PC 22:2

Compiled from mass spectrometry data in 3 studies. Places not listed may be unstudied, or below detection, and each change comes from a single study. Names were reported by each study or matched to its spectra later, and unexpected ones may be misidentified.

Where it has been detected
skeletal muscle (Danio rerio) — 1 study
blood plasma (Homo sapiens) — 1 study
supraspinatus muscle (Rattus norvegicus) — 1 study